== cchl-1 (Probable holocytochrome-c-type synthase), Caenorhabditis elegans [P53703] ==

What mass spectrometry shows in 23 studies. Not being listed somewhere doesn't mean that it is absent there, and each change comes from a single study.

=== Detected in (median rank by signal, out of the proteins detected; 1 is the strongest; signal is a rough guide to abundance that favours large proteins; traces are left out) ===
  L4 larva	no. 860 of 3800 (2 studies, 860 to 870)
  whole body	no. 1100 of 5200 (6 studies, 620 to 2700)
  larva	no. 960 of 3300 (1 study)
  dauer larva	no. 1100 of 3100 (1 study)
  young adult	no. 1500 of 5200 (2 studies, 1400 to 1600)
  gravid adult	no. 1300 of 3400 (1 study)
  whole organism	no. 1500 of 4500 (5 studies, 1300 to 2000)
  whole animal	no. 1600 of 4700 (4 studies, 1400 to 2800)
  gonad	no. 1200 of 2500 (1 study)

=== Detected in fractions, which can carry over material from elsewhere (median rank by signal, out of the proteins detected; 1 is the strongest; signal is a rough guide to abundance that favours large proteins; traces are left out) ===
  whole animal, polysomes	no. 310 of 2900 (1 study)
  L4 larva, mitochondria	no. 710 of 5900 (1 study)

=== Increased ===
  insoluble fraction of lysate from non-synchronized hsp-17 deletion Caenorhabditis elegans heated at 37 °C | added Sip1 vs no added chaperone | 2.7-fold (n=4)

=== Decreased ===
  insoluble protein aggregates from Caenorhabditis elegans | day 6 vs day 0, wild type | 4.8-fold (n=3)
  whole adult C. elegans worms | day 5 vs day 1 of adulthood, wild type | 2.3-fold (n=4)
  whole adult C. elegans worms | day 15 vs day 1 of adulthood, wild type | 3.1-fold (n=4)
  whole adult Caenorhabditis elegans worms fed E. coli HT115 | adult day 12 vs adult day 2, both control RNAi | 1.7-fold (n=5)

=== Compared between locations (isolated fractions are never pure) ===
  Caenorhabditis elegans | gonad vs intestine, single-worm tissue | 4.2-fold higher (n=6)
  Caenorhabditis elegans | gonad vs intestine | 2.3-fold higher (n=3)